# NKD1 Protein naked cuticle homolog 1 in Homo sapiens [Q969G9]

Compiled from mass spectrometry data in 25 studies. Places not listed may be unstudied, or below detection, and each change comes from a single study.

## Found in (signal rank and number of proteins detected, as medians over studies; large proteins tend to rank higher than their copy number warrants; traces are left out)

* SW480 and SW620 cells — no. 600 of 3700 (1 study)
* SW620 cells — no. 2100 of 6500 (5 studies, 1100 to 3400)
* VL-17A cells — no. 3900 of 6100 (1 study)
* SW480 cells — no. 4400 of 7900 (5 studies, 3500 to 6300)
* HepG2 cells — no. 4600 of 8200 (9 studies, middle half 4000 to 5100)
* Huh7 cells — no. 7200 of 11000 (1 study)

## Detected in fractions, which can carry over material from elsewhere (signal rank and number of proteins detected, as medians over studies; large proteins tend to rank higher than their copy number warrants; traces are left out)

* A549 cells, late endosomes (Homo sapiens with Influenza A virus) — no. 1900 of 7200 (1 study)

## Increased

* SW620 vs SW480 cells — human SW620 colorectal adenocarcinoma cells vs human SW480 colorectal adenocarcinoma cells — 1.7-fold (n=3)

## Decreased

* diclofenac plus interleukin-6 vs interleukin-6 alone — human HepG2 hepatoma cells — 1.8-fold (n=3)
* hypoxia vs normoxia, both at pH 7.4 — human SW1222 colorectal cancer cells — 2-fold (n=3)
* hypoxia vs normoxia, both at pH 6.4 — human SW1222 colorectal cancer cells — 3.1-fold (n=3)
* acidic pH 6.4 vs pH 7.4, both in hypoxia — human SW1222 colorectal cancer cells — 2.3-fold (n=3)
* oxaliplatin vs untreated, both with OGT knockdown — human SW620 colorectal cancer cells — 13-fold (n=3)

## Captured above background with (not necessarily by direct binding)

* HBc-HA pull-down vs empty vector control pull-down — anti-HA pull-downs from human HepG2-NTCP cells transfected with empty vector or HA-tagged hepatitis B virus core protein — quantified only in HBc-HA (n=3)

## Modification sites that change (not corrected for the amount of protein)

* S348 phosphorylation (Q969G9): LB-100 (4 µM, 12 h) vs untreated — human SW-480 colorectal adenocarcinoma cells — 2.4-fold lower (n=4)